Fecal metabolites 24 h after a single high (5%) dose of carbon tetrachloride in mice, positive mode

Mice were given olive oil injections for four weeks, and the twelfth and final injection was 5% carbon tetrachloride instead of vehicle. Their stool was compared with that of olive-oil-only controls. A single dose of CCl4 produces acute hepatocyte necrosis, mediated by radicals formed by cytochrome P450 2E1. Feces were sampled 24 h after the dose and analysed by targeted positive-mode LC-MS.

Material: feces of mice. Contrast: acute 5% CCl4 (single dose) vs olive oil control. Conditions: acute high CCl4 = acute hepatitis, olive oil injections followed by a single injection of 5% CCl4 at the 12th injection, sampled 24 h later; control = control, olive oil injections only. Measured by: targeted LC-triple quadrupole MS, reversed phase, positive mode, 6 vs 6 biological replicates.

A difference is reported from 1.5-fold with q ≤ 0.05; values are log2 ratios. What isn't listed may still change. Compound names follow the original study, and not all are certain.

Of 67 compounds tested, 12 were higher and 8 lower in “acute high CCl4” than in “control”.

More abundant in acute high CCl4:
dGMP: +3.3, q=3e-05; UMP: +2.0, q=0.01; GMP: +1.9, q=0.0003; 2'-Deoxycytidine 5'-monophosphate: +1.9, q=5e-05; CMP: +1.4, q=0.003; Cytosine: +1.3, q=0.0003; Thymine: +1.1, q=0.006; Acetylcholine: +1.0, q=0.004; 2'-Deoxyadenosine: +1.0, q=0.004; Spermidine: +0.8, q=0.003; Sphinganine: +0.8, q=0.03; Histamine: +0.6, q=0.009.

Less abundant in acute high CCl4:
CAR 2:0: -1.8, q=0.03; Arginine: -1.3, q=0.0003; Creatine: -1.3, q=0.04; 5-Methylcytidine: -1.0, q=0.005; Carnitine: -0.9, q=0.005; Tryptophan: -0.8, q=0.004; Inosine: -0.8, q=0.001; Choline: -0.6, q=0.01.

Nucleoside monophosphates (dGMP, UMP, GMP, dCMP and CMP), together with cytosine and thymine, rose most, suggesting greater breakdown of nucleic acids. Acetylcarnitine, carnitine, creatine and arginine fell.